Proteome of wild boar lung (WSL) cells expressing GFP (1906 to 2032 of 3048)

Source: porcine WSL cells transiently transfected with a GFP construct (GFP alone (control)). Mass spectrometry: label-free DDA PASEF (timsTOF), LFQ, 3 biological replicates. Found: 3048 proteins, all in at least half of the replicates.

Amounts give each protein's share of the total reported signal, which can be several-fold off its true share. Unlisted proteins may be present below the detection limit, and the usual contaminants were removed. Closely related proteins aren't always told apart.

1906. ENSSSCG00000034964 syntaxin 8 - HGNC:11443 (ENSSSCP00000067092) — 66 ppm
1907. ENSSSCG00000000486 nucleoporin 107 - VGNC Symbol VGNC:90971 (ENSSSCP00000062756) — 66 ppm
1908. ENSSSCG00000035956 hyaluronan binding protein 4 - VGNC Symbol VGNC:95828 (ENSSSCP00000046537) — 66 ppm
1909. ENSSSCG00000010680 DENN domain containing 10 - HGNC:31793 (ENSSSCP00000031742) — 66 ppm
1910. ENSSSCG00000017420 2 3-cyclic nucleotide 3 phosphodiesterase - VGNC Symbol VGNC:86840 (ENSSSCP00000040638) — 66 ppm
1911. ENSSSCG00000027629 CDP-diacylglycerol--inositol 3-phosphatidyltransferase - VGNC Symbol VGNC:86494 (ENSSSCP00000074149) — 66 ppm
1912. ENSSSCG00000040157 adaptor related protein complex 3 subunit delta 1 - VGNC Symbol VGNC:85389 (ENSSSCP00000049330) — 66 ppm
1913. ENSSSCG00000005777 thioredoxin like 4A - VGNC Symbol VGNC:94612 (ENSSSCP00000037560) — 66 ppm
1914. ENSSSCG00000021236 of 1 Hsap:phosphomannomutase 2 - HGNC:9115 (ENSSSCP00000064440) — 65 ppm
1915. ENSSSCG00000036817 protein phosphatase 4 catalytic subunit - VGNC Symbol VGNC:91755 (ENSSSCP00000059499) — 65 ppm
1916. ENSSSCG00000031429 Yes1 associated transcriptional regulator - VGNC Symbol VGNC:95019 (ENSSSCP00000033204) — 65 ppm
1917. ENSSSCG00000011214 N-glycanase 1 - VGNC Symbol VGNC:90734 (ENSSSCP00000011963) — 65 ppm
1918. ENSSSCG00000014043 RAB24 member RAS onco family - VGNC Symbol VGNC:98246 (ENSSSCP00000014932) — 65 ppm
1919. ENSSSCG00000016096 peptidylprolyl isomerase like 3 - VGNC Symbol VGNC:103073 (ENSSSCP00000017053) — 65 ppm
1920. ENSSSCG00000025855 RNA guanine-7 methyltransferase - VGNC Symbol VGNC:92402 (ENSSSCP00000064866) — 65 ppm
1921. ENSSSCG00000011978 coproporphyrinogen oxidase - VGNC Symbol VGNC:86956 (ENSSSCP00000012762) — 65 ppm
1922. ENSSSCG00000014450 treacle ribosome biosis factor 1 - VGNC Symbol VGNC:93831 (ENSSSCP00000071891) — 65 ppm
1923. ENSSSCG00000026947 guanosine monophosphate reductase 2 - VGNC Symbol VGNC:88515 (ENSSSCP00000025669) — 65 ppm
1924. ENSSSCG00000028346 SAMM50 sorting and assembly machinery component - VGNC Symbol VGNC:92572 (ENSSSCP00000064937) — 65 ppm
1925. ENSSSCG00000012435 magnesium transporter 1 - VGNC Symbol VGNC:89957 (ENSSSCP00000028278) — 65 ppm
1926. ENSSSCG00000032464 purine rich element binding protein B - VGNC Symbol VGNC:92004 (ENSSSCP00000038773) — 65 ppm
1927. ENSSSCG00000008079 family with sequence similarity 120A - VGNC Symbol VGNC:99713 (ENSSSCP00000008628) — 65 ppm
1928. ENSSSCG00000006193 translocation associated membrane protein 1 - VGNC Symbol VGNC:98878 (ENSSSCP00000054555) — 64 ppm
1929. ENSSSCG00000016395 replication timing regulatory factor 1 - VGNC Symbol VGNC:95990 (ENSSSCP00000017370) — 64 ppm
1930. ENSSSCG00000026082 DnaJ heat shock protein family (Hsp40) member C3 - NCBI gene (formerly Entrezgene) 100154166 (ENSSSCP00000021430) — 64 ppm
1931. ENSSSCG00000017352 coiled-coil domain containing 43 - VGNC Symbol VGNC:98979 (ENSSSCP00000018386) — 64 ppm
1932. ENSSSCG00000024329 chromosome 14 C12orf43 homolog - VGNC Symbol VGNC:85943 (ENSSSCP00000033635) — 64 ppm
1933. ENSSSCG00000049515 of 1 Hsap:centromere protein X - HGNC:11422 (ENSSSCP00000067343) — 64 ppm
1934. ENSSSCG00000033602 ubiquitin conjugating enzyme E2 K - VGNC Symbol VGNC:94646 (ENSSSCP00000040258) — 64 ppm
1935. ENSSSCG00000017245 CDC42 effector protein 4 - VGNC Symbol VGNC:86458 (ENSSSCP00000018272) — 64 ppm
1936. ENSSSCG00000022788 inorganic pyrophosphatase 2 - VGNC Symbol VGNC:98208 (ENSSSCP00000022790) — 64 ppm
1937. ENSSSCG00000034758 pyridoxal kinase - NCBI gene (formerly Entrezgene) 396983 (ENSSSCP00000031364) — 64 ppm
1938. ENSSSCG00000006746 VANGL planar cell polarity protein 1 - VGNC Symbol VGNC:94797 (ENSSSCP00000007196) — 64 ppm
1939. ENSSSCG00000039523 of 1 Hsap:fumarylacetoacetate hydrolase domain containing 2A - HGNC:24252 (ENSSSCP00000071598) — 64 ppm
1940. ENSSSCG00000010866 saccharopine dehydrogenase (putative) - NCBI gene (formerly Entrezgene) 100512485 (ENSSSCP00000064499) — 64 ppm
1941. ENSSSCG00000023371 EH domain containing 2 - VGNC Symbol VGNC:87596 (ENSSSCP00000022001) — 64 ppm
1942. ENSSSCG00000012403 O-linked N-acetylglucosamine (GlcNAc) transferase - NCBI gene (formerly Entrezgene) 664652 (ENSSSCP00000037322) — 64 ppm
1943. ENSSSCG00000015948 dynein cytoplasmic 1 intermediate chain 2 - VGNC Symbol VGNC:96224 (ENSSSCP00000016901) — 64 ppm
1944. ENSSSCG00000036115 protein phosphatase 3 regulatory subunit B alpha - HGNC:9317 (ENSSSCP00000037439) — 64 ppm
1945. ENSSSCG00000004408 sphingomyelin phosphodiesterase 2 - VGNC Symbol VGNC:93262 (ENSSSCP00000004756) — 64 ppm
1946. ENSSSCG00000013062 metastasis associated 1 family member 2 - VGNC Symbol VGNC:90435 (ENSSSCP00000049041) — 63 ppm
1947. ENSSSCG00000017524 CDK5 regulatory subunit associated protein 3 - VGNC Symbol VGNC:86505 (ENSSSCP00000018572) — 63 ppm
1948. ENSSSCG00000027374 chromosome 6 C1orf50 homolog - VGNC Symbol VGNC:96932 (ENSSSCP00000025027) — 63 ppm
1949. ENSSSCG00000037305 transmembrane protein 33 - VGNC Symbol VGNC:94171 (ENSSSCP00000036407) — 63 ppm, detected in 2 of 3
1950. ENSSSCG00000024180 acyl-CoA binding domain containing 3 - VGNC Symbol VGNC:95641 (ENSSSCP00000025978) — 63 ppm
1951. ENSSSCG00000004225 TPD52 like 1 - VGNC Symbol VGNC:94334 (ENSSSCP00000069600) — 63 ppm
1952. Flotillin-1 (FLOT1) — 63 ppm
1953. ENSSSCG00000011956 tRNA methyltransferase 10C mitochondrial RNase P subunit - HGNC:26022 (ENSSSCP00000012737) — 63 ppm
1954. ENSSSCG00000010823 isoleucyl-tRNA synthetase 2 mitochondrial - VGNC Symbol VGNC:96226 (ENSSSCP00000069528) — 63 ppm
1955. ENSSSCG00000015108 hydroxymethylbilane synthase - VGNC Symbol VGNC:88899 (ENSSSCP00000053595) — 63 ppm
1956. ENSSSCG00000033120 PALM2-AKAP2 fusion - NCBI gene (formerly Entrezgene) 100152369 (ENSSSCP00000043461) — 63 ppm
1957. ENSSSCG00000017316 N-ethylmaleimide sensitive factor vesicle fusing ATPase - VGNC Symbol VGNC:90906 (ENSSSCP00000064026) — 62 ppm
1958. ENSSSCG00000001638 mitochondrial ribosomal protein S10 - VGNC Symbol VGNC:90381 (ENSSSCP00000001776) — 62 ppm
1959. ENSSSCG00000024235 NPL4 homolog ubiquitin recognition factor - VGNC Symbol VGNC:90852 (ENSSSCP00000035957) — 62 ppm
1960. ENSSSCG00000006363 ubiquitin-fold modifier conjugating enzyme 1 - VGNC Symbol VGNC:98892 (ENSSSCP00000006782) — 62 ppm
1961. ENSSSCG00000038444 ENY2 transcription and export complex 2 subunit - VGNC Symbol VGNC:98792 (ENSSSCP00000031993) — 62 ppm, detected in 2 of 3
1962. ENSSSCG00000010185 polypeptide N-acetylgalactosaminyltransferase 2 - VGNC Symbol VGNC:88334 (ENSSSCP00000039531) — 62 ppm
1963. ENSSSCG00000040373 BCL2 like 13 - VGNC Symbol VGNC:85781 (ENSSSCP00000072497) — 62 ppm
1964. ENSSSCG00000017184 phosphoribosyl pyrophosphate synthetase associated protein 1 - VGNC Symbol VGNC:91849 (ENSSSCP00000018208) — 62 ppm
1965. ENSSSCG00000009528 tripeptidyl peptidase 2 - VGNC Symbol VGNC:94343 (ENSSSCP00000054264) — 62 ppm
1966. ENSSSCG00000031269 of 1 Hsap:LYR motif containing 4 - HGNC:21365 (ENSSSCP00000047779) — 62 ppm
1967. ENSSSCG00000031580 LLP homolog long-term synaptic facilitation factor - VGNC Symbol VGNC:103297 (ENSSSCP00000052996) — 62 ppm
1968. ENSSSCG00000013633 coactivator associated arginine methyltransferase 1 - VGNC Symbol VGNC:86191 (ENSSSCP00000032445) — 62 ppm
1969. ENSSSCG00000003877 Fas associated factor 1 - VGNC Symbol VGNC:87879 (ENSSSCP00000066404) — 62 ppm
1970. ENSSSCG00000006054 ATPase H+ transporting V1 subunit C1 - VGNC Symbol VGNC:85672 (ENSSSCP00000048848) — 62 ppm
1971. ENSSSCG00000002508 SET domain containing 3 actin histidine methyltransferase - VGNC Symbol VGNC:92758 (ENSSSCP00000052885) — 62 ppm
1972. ENSSSCG00000037216 protein phosphatase 4 regulatory subunit 2 - VGNC Symbol VGNC:91756 (ENSSSCP00000049368) — 61 ppm
1973. ENSSSCG00000006502 Rho/Rac guanine nucleotide exchange factor 2 - VGNC Symbol VGNC:85493 (ENSSSCP00000038203) — 61 ppm
1974. Osteoclast-stimulating factor 1 (OSTF1) — 61 ppm
1975. ENSSSCG00000000077 adenylosuccinate lyase - VGNC Symbol VGNC:85160 (ENSSSCP00000000082) — 61 ppm
1976. ENSSSCG00000026517 calmodulin like 4 - VGNC Symbol VGNC:86148 (ENSSSCP00000026308) — 61 ppm
1977. ENSSSCG00000002703 TERF2 interacting protein - VGNC Symbol VGNC:98654 (ENSSSCP00000002918) — 61 ppm
1978. ENSSSCG00000016193 CCR4-NOT transcription complex subunit 9 - VGNC Symbol VGNC:95473 (ENSSSCP00000054170) — 61 ppm
1979. ENSSSCG00000001696 mitochondrial ribosomal protein L14 - VGNC Symbol VGNC:90352 (ENSSSCP00000059182) — 61 ppm
1980. ENSSSCG00000031299 trans-2 3-enoyl-CoA reductase - VGNC Symbol VGNC:98362 (ENSSSCP00000057364) — 61 ppm
1981. ENSSSCG00000039249 of 2 Hsap:protein phosphatase 1 regulatory inhibitor subunit 2 - HGNC:9288 (ENSSSCP00000048496) — 61 ppm
1982. ENSSSCG00000004651 galactokinase 2 - HGNC:4119 (ENSSSCP00000049600) — 61 ppm
1983. ENSSSCG00000024119 galactosidase beta 1 - VGNC Symbol VGNC:88475 (ENSSSCP00000023183) — 61 ppm
1984. ENSSSCG00000017835 clustered mitochondria homolog - VGNC Symbol VGNC:86792 (ENSSSCP00000033676) — 61 ppm
1985. Ras-related protein Rab-5A (RAB5A) — 61 ppm
1986. ENSSSCG00000024088 talin 2 - VGNC Symbol VGNC:103190 (ENSSSCP00000050506) — 61 ppm
1987. ENSSSCG00000012325 structural maintenance of chromosomes 1A - VGNC Symbol VGNC:93236 (ENSSSCP00000031085) — 61 ppm
1988. ENSSSCG00000021898 ASH2 like histone lysine methyltransferase complex subunit - VGNC Symbol VGNC:96426 (ENSSSCP00000019990) — 61 ppm
1989. ENSSSCG00000010987 ubiquitin associated protein 2 - VGNC Symbol VGNC:95607 (ENSSSCP00000011718) — 61 ppm
1990. ENSSSCG00000008499 striatin - VGNC Symbol VGNC:93578 (ENSSSCP00000009065) — 61 ppm
1991. ENSSSCG00000036328 developmentally regulated GTP binding protein 2 - VGNC Symbol VGNC:87449 (ENSSSCP00000069012) — 61 ppm
1992. ENSSSCG00000024484 delta 4-desaturase sphingolipid 1 - VGNC Symbol VGNC:95590 (ENSSSCP00000024516) — 61 ppm
1993. ENSSSCG00000005030 nidogen 2 - VGNC Symbol VGNC:90743 (ENSSSCP00000044524) — 61 ppm
1994. ENSSSCG00000014965 endonuclease domain containing 1 - VGNC Symbol VGNC:87697 (ENSSSCP00000015889) — 61 ppm
1995. ENSSSCG00000034216 opioid growth factor receptor - VGNC Symbol VGNC:95658 (ENSSSCP00000047156) — 61 ppm
1996. ENSSSCG00000001934 SEC23 homolog A COPII coat complex component - VGNC Symbol VGNC:98307 (ENSSSCP00000045752) — 61 ppm
1997. ENSSSCG00000016441 of 2 Hsap:ATP binding cassette subfamily F member 2 - HGNC:71 (ENSSSCP00000041487) — 61 ppm
1998. ENSSSCG00000016019 NCK associated protein 1 - VGNC Symbol VGNC:96432 (ENSSSCP00000044211) — 60 ppm
1999. ENSSSCG00000038630 of 2 Hsap:RNA guanine-7 methyltransferase activating subunit - HGNC:31022 (ENSSSCP00000047252) — 60 ppm
2000. ENSSSCG00000006507 death associated protein 3 - VGNC Symbol VGNC:87156 (ENSSSCP00000006937) — 60 ppm
2001. ENSSSCG00000008016 mitochondrial ribosomal protein S34 - VGNC Symbol VGNC:90396 (ENSSSCP00000048030) — 60 ppm
2002. ENSSSCG00000034156 ral transcription factor IIF subunit 2 - VGNC Symbol VGNC:88733 (ENSSSCP00000037211) — 60 ppm
2003. ENSSSCG00000002455 golgin A5 - VGNC Symbol VGNC:88552 (ENSSSCP00000002656) — 60 ppm
2004. ENSSSCG00000003617 taxilin alpha - VGNC Symbol VGNC:94600 (ENSSSCP00000034874) — 60 ppm
2005. ENSSSCG00000014625 tripartite motif containing 3 - VGNC Symbol VGNC:94405 (ENSSSCP00000015554) — 60 ppm
2006. ENSSSCG00000011845 phosphate cytidylyltransferase 1 choline alpha - HGNC:8754 (ENSSSCP00000012616) — 60 ppm
2007. ENSSSCG00000028638 UTP4 small subunit processome component - VGNC Symbol VGNC:94787 (ENSSSCP00000023959) — 60 ppm
2008. ENSSSCG00000002034 apoptotic chromatin condensation inducer 1 - VGNC Symbol VGNC:85011 (ENSSSCP00000002224) — 60 ppm
2009. ENSSSCG00000006310 POU class 2 homeobox 1 - VGNC Symbol VGNC:91672 (ENSSSCP00000058676) — 60 ppm
2010. ENSSSCG00000011930 autophagy related 3 - VGNC Symbol VGNC:85621 (ENSSSCP00000064404) — 60 ppm
2011. ENSSSCG00000001792 elongation factor like GTPase 1 - VGNC Symbol VGNC:87572 (ENSSSCP00000001959) — 60 ppm
2012. ENSSSCG00000000037 ADP ribosylation factor GTPase activating protein 3 - VGNC Symbol VGNC:85450 (ENSSSCP00000066981) — 60 ppm
2013. ENSSSCG00000006120 OTU deubiquitinase 6B - VGNC Symbol VGNC:91103 (ENSSSCP00000071064) — 59 ppm
2014. ENSSSCG00000040710 surfeit 4 - VGNC Symbol VGNC:93631 (ENSSSCP00000034019) — 59 ppm
2015. ENSSSCG00000037803 myristoylated alanine rich protein kinase C substrate - VGNC Symbol VGNC:90024 (ENSSSCP00000059154) — 59 ppm
2016. ENSSSCG00000036274 UDP glucuronosyltransferase 1 family polypeptide A6 - NCBI gene (formerly Entrezgene) 100152603 (ENSSSCP00000017273) — 59 ppm
2017. ENSSSCG00000040918 of 2 Hsap:LTV1 ribosome biogenesis factor - HGNC:21173 (ENSSSCP00000054964) — 59 ppm
2018. ENSSSCG00000008496 eukaryotic translation initiation factor 2 alpha kinase 2 - VGNC Symbol VGNC:87607 (ENSSSCP00000041474) — 59 ppm
2019. ENSSSCG00000005124 intraflagellar transport 74 - VGNC Symbol VGNC:89050 (ENSSSCP00000005508) — 59 ppm
2020. ENSSSCG00000012965 DR1 associated protein 1 - VGNC Symbol VGNC:87438 (ENSSSCP00000062048) — 59 ppm, detected in 2 of 3
2021. ENSSSCG00000010737 abraxas 2 BRISC complex subunit - VGNC Symbol VGNC:84991 (ENSSSCP00000011447) — 59 ppm
2022. ENSSSCG00000018008 synthesis of cytochrome C oxidase 1 - VGNC Symbol VGNC:92644 (ENSSSCP00000041516) — 58 ppm
2023. ENSSSCG00000025701 NCK adaptor protein 1 - VGNC Symbol VGNC:90609 (ENSSSCP00000025894) — 58 ppm
2024. ENSSSCG00000008516 dpy-30 histone methyltransferase complex regulatory subunit - VGNC Symbol VGNC:87428 (ENSSSCP00000009082) — 58 ppm, detected in 2 of 3
2025. ENSSSCG00000017207 nucleoporin 85 - VGNC Symbol VGNC:90985 (ENSSSCP00000072789) — 58 ppm
2026. ENSSSCG00000032857 S100 calcium binding protein A12 - VGNC Symbol VGNC:92538 (ENSSSCP00000032082) — 58 ppm, detected in 2 of 3
2027. ENSSSCG00000014171 endoplasmic reticulum aminopeptidase 1 - VGNC Symbol VGNC:87757 (ENSSSCP00000028830) — 58 ppm
2028. ENSSSCG00000016695 3-hydroxyisobutyrate dehydrogenase - VGNC Symbol VGNC:88877 (ENSSSCP00000067199) — 58 ppm
2029. ENSSSCG00000039157 cytoplasmic linker associated protein 1 - VGNC Symbol VGNC:95829 (ENSSSCP00000033275) — 58 ppm
2030. ENSSSCG00000012920 coronin 1B - VGNC Symbol VGNC:86913 (ENSSSCP00000013737) — 58 ppm
2031. ENSSSCG00000025363 sorting nexin 17 - VGNC Symbol VGNC:93309 (ENSSSCP00000063868) — 58 ppm
2032. Golgi-resident adenosine 3',5'-bisphosphate 3'-phosphatase (BPNT2) — 58 ppm